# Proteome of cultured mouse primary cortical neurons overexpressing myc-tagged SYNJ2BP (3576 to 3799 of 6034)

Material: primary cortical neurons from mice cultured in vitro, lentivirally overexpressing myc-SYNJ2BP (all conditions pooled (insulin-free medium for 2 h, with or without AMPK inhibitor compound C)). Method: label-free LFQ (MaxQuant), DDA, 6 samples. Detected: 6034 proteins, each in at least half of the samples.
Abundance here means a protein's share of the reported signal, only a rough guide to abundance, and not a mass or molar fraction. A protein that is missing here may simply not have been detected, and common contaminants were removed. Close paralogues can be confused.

| symbol | description | abundance (ppm) | detected in |
| --- | --- | --- | --- |
| Sybu | Syntabulin | 33 | 6/6 |
| Tnc | Tenascin | 33 | 6/6 |
| Elmod2 | ELMO domain-containing protein 2 | 33 | 6/6 |
| Ampd2 | AMP deaminase 2 | 33 | 6/6 |
| Esyt2 | Extended synaptotagmin-2 | 33 | 6/6 |
| Ulk3 | Serine/threonine-protein kinase ULK3 | 33 | 4/6 |
| Leo1 | RNA polymerase-associated protein LEO1 | 33 | 6/6 |
| Ranbp10 | Ran-binding protein 10 | 33 | 5/6 |
| Bcat2 | Branched-chain-amino-acid aminotransferase, mitochondrial | 33 | 6/6 |
| Ptpro | Receptor-type tyrosine-protein phosphatase O | 33 | 6/6 |
| Colgalt1 | Procollagen galactosyltransferase 1 | 33 | 6/6 |
| Fez1 | Fasciculation and elongation protein zeta-1 | 33 | 6/6 |
| Magee2 | MAGE family member E2 | 33 | 4/6 |
| Rars2 | Probable arginine--tRNA ligase, mitochondrial | 33 | 6/6 |
| Xkr4 | XK-related protein 4 | 33 | 6/6 |
| Cpne8 | Copine-8 | 33 | 6/6 |
| Fat4 | Protocadherin Fat 4 | 33 | 6/6 |
| Stum | Protein stum homolog | 32 | 6/6 |
| Wdr12 | Ribosome biogenesis protein WDR12 | 32 | 6/6 |
| Igf1r | Insulin-like growth factor 1 receptor | 32 | 6/6 |
| Rexo2 | Oligoribonuclease, mitochondrial | 32 | 6/6 |
| Scamp2 | Secretory carrier-associated membrane protein 2 | 32 | 6/6 |
| Trappc10 | Trafficking protein particle complex subunit 10 | 32 | 6/6 |
| Trim24 | Transcription intermediary factor 1-alpha | 32 | 6/6 |
| Rprd1a | Regulation of nuclear pre-mRNA domain-containing protein 1A | 32 | 6/6 |
| Chmp7 | Charged multivesicular body protein 7 | 32 | 6/6 |
| Vps37c | Vacuolar protein sorting-associated protein 37C | 32 | 6/6 |
| Bop1 | Ribosome biogenesis protein BOP1 | 32 | 6/6 |
| Plxna3 | Plexin-A3 | 32 | 6/6 |
| Nup37 | Nucleoporin Nup37 | 32 | 6/6 |
| Chd5 | Chromodomain-helicase-DNA-binding protein 5 | 32 | 6/6 |
| Kansl3 | KAT8 regulatory NSL complex subunit 3 | 32 | 4/6 |
| Atg4b | Cysteine protease ATG4B | 32 | 6/6 |
| Dnmt1 | DNA (cytosine-5)-methyltransferase 1 | 32 | 6/6 |
| Babam2 | BRISC and BRCA1-A complex member 2 | 32 | 6/6 |
| Elovl4 | Very long chain fatty acid elongase 4 | 32 | 6/6 |
| Rrp12 | RRP12-like protein | 32 | 6/6 |
| Ndst1 | Bifunctional heparan sulfate N-deacetylase/N-sulfotransferase 1 | 32 | 6/6 |
| Fdx2 | Ferredoxin-2, mitochondrial | 32 | 6/6 |
| Hax1 | HCLS1-associated protein X-1 | 32 | 6/6 |
| Wdr46 | WD repeat-containing protein 46 | 32 | 6/6 |
| Wls | Protein wntless homolog | 32 | 6/6 |
| Rrp9 | U3 small nucleolar RNA-interacting protein 2 | 32 | 6/6 |
| Rbbp6 | E3 ubiquitin-protein ligase RBBP6 | 32 | 6/6 |
| Sh2b1 | SH2B adapter protein 1 | 32 | 6/6 |
| Als2 | Alsin | 32 | 6/6 |
| Rapgef4 | Rap guanine nucleotide exchange factor 4 | 32 | 6/6 |
| Pcbp4 | Poly(rC)-binding protein 4 | 32 | 6/6 |
| Mcm3 | DNA replication licensing factor MCM3 | 32 | 6/6 |
| Pcdha7/Pcdha4/Pcdha10 | Protocadherin alpha-7 | 32 | 6/6 |
| Ilkap | Integrin-linked kinase-associated serine/threonine phosphatase 2C | 32 | 6/6 |
| Agrn | Agrin | 32 | 6/6 |
| Dis3l2 | DIS3-like exonuclease 2 | 32 | 6/6 |
| Nptxr | Neuronal pentraxin receptor | 32 | 6/6 |
| Cdk9 | Cyclin-dependent kinase 9 | 32 | 6/6 |
| Timmdc1 | Complex I assembly factor TIMMDC1, mitochondrial | 32 | 6/6 |
| Aida | Axin interactor, dorsalization-associated protein | 32 | 6/6 |
| Dennd10 | DENN domain-containing protein 10 | 32 | 6/6 |
| Zyx | Zyxin | 31 | 6/6 |
| Lars2 | Probable leucine--tRNA ligase, mitochondrial | 31 | 6/6 |
| Tbl1x | F-box-like/WD repeat-containing protein TBL1X | 31 | 6/6 |
| Scaf1 | Splicing factor, arginine/serine-rich 19 | 31 | 6/6 |
| Cdh10 | Cadherin-10 | 31 | 6/6 |
| Ppp1r11 | E3 ubiquitin-protein ligase PPP1R11 | 31 | 6/6 |
| Syap1 | Synapse-associated protein 1 | 31 | 6/6 |
| Chmp1b2 | Charged multivesicular body protein 1B2 | 31 | 6/6 |
| Ciao1 | Probable cytosolic iron-sulfur protein assembly protein CIAO1 | 31 | 6/6 |
| Mib1 | E3 ubiquitin-protein ligase MIB1 | 31 | 6/6 |
| Emc6 | ER membrane protein complex subunit 6 | 31 | 6/6 |
| Map4k5 | Mitogen-activated protein kinase kinase kinase kinase 5 | 31 | 6/6 |
| Cpne2 | Copine-2 | 31 | 6/6 |
| Lbh | Protein LBH | 31 | 5/6 |
| Flad1 | FAD synthase | 31 | 6/6 |
| Igbp1 | Immunoglobulin-binding protein 1 | 31 | 6/6 |
| Capn5 | Calpain-5 | 31 | 6/6 |
| Phf20l1 | PHD finger protein 20-like protein 1 | 31 | 6/6 |
| Armcx4 | Armadillo repeat containing, X-linked 4 | 31 | 6/6 |
| Ankrd17 | Ankyrin repeat domain-containing protein 17 | 31 | 6/6 |
| Nudcd1 | NudC domain-containing protein 1 | 31 | 6/6 |
| Elmod1 | ELMO domain-containing protein 1 | 31 | 6/6 |
| Rbm12b2 | RNA-binding protein 12B-B | 31 | 6/6 |
| Rassf2 | Ras association domain-containing protein 2 | 31 | 6/6 |
| Extl2 | Exostosin-like 2 | 31 | 6/6 |
| Polr2l | DNA-directed RNA polymerases I, II, and III subunit RPABC5 | 31 | 6/6 |
| Ppox | Protoporphyrinogen oxidase | 31 | 6/6 |
| Syt7 | Synaptotagmin-7 | 31 | 6/6 |
| Brd7 | Bromodomain-containing protein 7 | 31 | 6/6 |
| Wdr3 | WD repeat-containing protein 3 | 31 | 6/6 |
| Nol4l | Nucleolar protein 4-like | 31 | 6/6 |
| Stag2 | Cohesin subunit SA-2 | 31 | 6/6 |
| Isy1 | Pre-mRNA-splicing factor ISY1 homolog | 31 | 6/6 |
| Mrps18a | Large ribosomal subunit protein mL66 | 31 | 5/6 |
| Synj2bp | Synaptojanin-2-binding protein | 31 | 6/6 |
| Naa30 | N-alpha-acetyltransferase 30 | 31 | 6/6 |
| Klc4 | Kinesin light chain 4 | 31 | 6/6 |
| Man1a2 | Mannosyl-oligosaccharide 1,2-alpha-mannosidase IB | 31 | 6/6 |
| Psmf1 | Proteasome inhibitor PI31 subunit | 31 | 6/6 |
| Mki67 | Proliferation marker protein Ki-67 | 31 | 6/6 |
| Iws1 | Protein IWS1 homolog | 31 | 6/6 |
| Cpt1a | Carnitine O-palmitoyltransferase 1, liver isoform | 31 | 6/6 |
| Fam110b | Protein FAM110B | 31 | 6/6 |
| Commd2 | COMM domain-containing protein 2 | 31 | 6/6 |
| Pwp2 | Periodic tryptophan protein 2 homolog | 31 | 6/6 |
| Wasf3 | Actin-binding protein WASF3 | 31 | 6/6 |
| Osbpl9 | Oxysterol-binding protein-related protein 9 | 31 | 6/6 |
| Cnot11 | CCR4-NOT transcription complex subunit 11 | 31 | 6/6 |
| Sfrp1 | Secreted frizzled-related protein 1 | 31 | 6/6 |
| Pih1d1 | PIH1 domain-containing protein 1 | 31 | 6/6 |
| Borcs7 | BLOC-1-related complex subunit 7 | 31 | 6/6 |
| Ap3s2 | AP-3 complex subunit sigma-2 | 31 | 6/6 |
| Ctr9 | RNA polymerase-associated protein CTR9 homolog | 31 | 6/6 |
| Edem3 | ER degradation-enhancing alpha-mannosidase-like protein 3 | 31 | 6/6 |
| Tmcc2 | Transmembrane and coiled-coil domains protein 2 | 31 | 6/6 |
| Atpaf2 | ATP synthase mitochondrial F1 complex assembly factor 2 | 31 | 6/6 |
| Svop | Synaptic vesicle 2-related protein | 31 | 6/6 |
| Hectd3 | E3 ubiquitin-protein ligase HECTD3 | 31 | 6/6 |
| Ctif | CBP80/20-dependent translation initiation factor | 31 | 6/6 |
| Ergic2 | Endoplasmic reticulum-Golgi intermediate compartment protein 2 | 31 | 6/6 |
| Snn | Stannin | 31 | 6/6 |
| Tmed1 | Transmembrane emp24 domain-containing protein 1 | 31 | 6/6 |
| Kct2 | Keratinocyte-associated transmembrane protein 2 | 31 | 6/6 |
| Glrx2 | Glutaredoxin-2, mitochondrial | 31 | 6/6 |
| Umps | Uridine 5'-monophosphate synthase | 31 | 6/6 |
| Dync2h1 | Cytoplasmic dynein 2 heavy chain 1 | 31 | 6/6 |
| Pou3f2 | POU domain, class 3, transcription factor 2 | 31 | 6/6 |
| Bscl2 | Seipin | 30 | 6/6 |
| Pcid2 | PCI domain-containing protein 2 | 30 | 6/6 |
| Smc2 | Structural maintenance of chromosomes protein 2 | 30 | 6/6 |
| Gclc | Glutamate--cysteine ligase catalytic subunit | 30 | 6/6 |
| Bcl2l1 | Bcl-2-like protein 1 | 30 | 6/6 |
| Ehmt2 | Histone-lysine N-methyltransferase EHMT2 | 30 | 6/6 |
| Psmg3 | Proteasome assembly chaperone 3 | 30 | 6/6 |
| Dpy19l1 | Protein C-mannosyl-transferase DPY19L1 | 30 | 6/6 |
| Pofut2 | GDP-fucose protein O-fucosyltransferase 2 | 30 | 6/6 |
| Ccdc124 | Coiled-coil domain-containing protein 124 | 30 | 6/6 |
| Adam22 | Disintegrin and metalloproteinase domain-containing protein 22 | 30 | 6/6 |
| Stk25 | Serine/threonine-protein kinase 25 | 30 | 6/6 |
| Gmppb | Mannose-1-phosphate guanylyltransferase catalytic subunit beta | 30 | 6/6 |
| Ptpn12 | Tyrosine-protein phosphatase non-receptor type 12 | 30 | 6/6 |
| Grpel2 | GrpE protein homolog 2, mitochondrial | 30 | 6/6 |
| Sox3 | Transcription factor SOX-3 | 30 | 4/6 |
| Pds5a | Sister chromatid cohesion protein PDS5 homolog A | 30 | 6/6 |
| Ipo11 | Importin-11 | 30 | 6/6 |
| G6pc3 | Glucose-6-phosphatase 3 | 30 | 6/6 |
| Tmem115 | Transmembrane protein 115 | 30 | 6/6 |
| Nop16 | Nucleolar protein 16 | 30 | 6/6 |
| Scaper | S phase cyclin A-associated protein in the ER | 30 | 6/6 |
| Kdsr | 3-ketodihydrosphingosine reductase | 30 | 6/6 |
| Svbp | Small vasohibin-binding protein | 30 | 6/6 |
| Rgs17 | Regulator of G-protein signaling 17 | 30 | 6/6 |
| Traf7 | E3 ubiquitin-protein ligase TRAF7 | 30 | 6/6 |
| Map7d2 | MAP7 domain-containing protein 2 | 30 | 5/6 |
| Exosc6 | Exosome complex component MTR3 | 30 | 6/6 |
| Gopc | Golgi-associated PDZ and coiled-coil motif-containing protein | 30 | 6/6 |
| Tars2 | Threonine--tRNA ligase, mitochondrial | 30 | 6/6 |
| Elfn2 | Protein phosphatase 1 regulatory subunit 29 | 30 | 6/6 |
| Mrpl32 | Large ribosomal subunit protein bL32m | 30 | 6/6 |
| Snx5 | Sorting nexin-5 | 30 | 6/6 |
| Amacr | Alpha-methylacyl-CoA racemase | 30 | 6/6 |
| Commd7 | COMM domain-containing protein 7 | 30 | 6/6 |
| Zc3hc1 | Zinc finger C3HC-type protein 1 | 30 | 6/6 |
| Cmtr1 | Cap-specific mRNA (nucleoside-2'-O-)-methyltransferase 1 | 30 | 6/6 |
| Xpnpep3 | Xaa-Pro aminopeptidase 3 | 30 | 6/6 |
| Sall2 | Sal-like protein 2 | 30 | 5/6 |
| Rasa3 | Ras GTPase-activating protein 3 | 30 | 6/6 |
| Higd1a | HIG1 domain family member 1A, mitochondrial | 30 | 6/6 |
| Paxbp1 | PAX3- and PAX7-binding protein 1 | 30 | 6/6 |
| Kifbp | KIF-binding protein | 30 | 6/6 |
| Abhd17b | Alpha/beta hydrolase domain-containing protein 17B | 30 | 6/6 |
| Dock11 | Dedicator of cytokinesis protein 11 | 30 | 6/6 |
| Htatsf1 | 17S U2 SnRNP complex component HTATSF1 | 30 | 6/6 |
| Fchsd2 | F-BAR and double SH3 domains protein 2 | 30 | 6/6 |
| Cntnap4 | Contactin-associated protein-like 4 | 30 | 6/6 |
| Scn2a | Sodium channel protein type 2 subunit alpha | 30 | 6/6 |
| Ptpn5 | Tyrosine-protein phosphatase non-receptor type 5 | 30 | 6/6 |
| Adck1 | AarF domain-containing protein kinase 1 | 30 | 6/6 |
| Arhgap39 | Rho GTPase-activating protein 39 | 30 | 6/6 |
| Rcan1 | Calcipressin-1 | 30 | 6/6 |
| Slk | STE20-like serine/threonine-protein kinase | 30 | 6/6 |
| Prkcg | Protein kinase C gamma type | 30 | 6/6 |
| Fam168a | Protein FAM168A | 30 | 6/6 |
| Clvs1 | Clavesin-1 | 30 | 6/6 |
| Cd276 | CD276 antigen | 30 | 6/6 |
| Gnl3 | Guanine nucleotide-binding protein-like 3 | 30 | 6/6 |
| Fen1 | Flap endonuclease 1 | 30 | 6/6 |
| Vezt | Vezatin | 29 | 6/6 |
| Tomm40l | Mitochondrial import receptor subunit TOM40B | 29 | 6/6 |
| Cpsf4 | Cleavage and polyadenylation specificity factor subunit 4 | 29 | 6/6 |
| Ppp4r1 | Serine/threonine-protein phosphatase 4 regulatory subunit 1 | 29 | 6/6 |
| Stard3nl | STARD3 N-terminal-like protein | 29 | 5/6 |
| Trappc9 | Trafficking protein particle complex subunit 9 | 29 | 6/6 |
| Cpeb4 | Cytoplasmic polyadenylation element-binding protein 4 | 29 | 6/6 |
| Tmem106b | Transmembrane protein 106B | 29 | 6/6 |
| Cmtm4 | CKLF-like MARVEL transmembrane domain-containing protein 4 | 29 | 6/6 |
| Commd6 | COMM domain-containing protein 6 | 29 | 6/6 |
| Lyrm2 | LYR motif-containing protein 2 | 29 | 6/6 |
| Npm3 | Nucleoplasmin-3 | 29 | 6/6 |
| Ciz1 | CDKN1A interacting zinc finger protein 1 | 29 | 6/6 |
| Tmtc3 | Protein O-mannosyl-transferase TMTC3 | 29 | 6/6 |
| Hmox1 | Heme oxygenase 1 | 29 | 6/6 |
| Elac2 | Zinc phosphodiesterase ELAC protein 2 | 29 | 6/6 |
| Satb1 | DNA-binding protein SATB1 | 29 | 6/6 |
| Mtmr2 | Phosphatidylinositol-3,5-bisphosphate 3-phosphatase MTMR2 | 29 | 6/6 |
| Nelfb | Negative elongation factor B | 29 | 6/6 |
| Pcdhga3 | Protocadherin gamma A3 | 29 | 6/6 |
| Vps8 | Vacuolar protein sorting-associated protein 8 homolog | 29 | 6/6 |
| Ccdc127 | Coiled-coil domain-containing protein 127 | 29 | 6/6 |
| Abca3 | Phospholipid-transporting ATPase ABCA3 | 29 | 6/6 |
| Trappc14 | Trafficking protein particle complex subunit 14 | 29 | 6/6 |
| Cpt2 | Carnitine O-palmitoyltransferase 2, mitochondrial | 29 | 6/6 |
| Ythdf1 | YTH domain-containing family protein 1 | 29 | 6/6 |
| Nell2 | Protein kinase C-binding protein NELL2 | 29 | 6/6 |
| Larp7 | La-related protein 7 | 29 | 6/6 |
| Plxnb1 | Plexin-B1 | 29 | 6/6 |
| Crocc | Rootletin | 29 | 6/6 |
| Tubgcp2 | Gamma-tubulin complex component 2 | 29 | 6/6 |
| Scfd2 | Sec1 family domain-containing protein 2 | 29 | 6/6 |
| Inpp1 | Inositol polyphosphate 1-phosphatase | 29 | 6/6 |
| Pbdc1 | Protein PBDC1 | 29 | 6/6 |
| Tmem230 | Transmembrane protein 230 | 29 | 6/6 |
| Pcdhac2 | Protocadherin alpha C2 | 29 | 6/6 |
| Arsa | Arylsulfatase A | 29 | 6/6 |
| Arhgap31 | Rho GTPase-activating protein 31 | 29 | 6/6 |
| Cpox | Oxygen-dependent coproporphyrinogen-III oxidase, mitochondrial | 29 | 6/6 |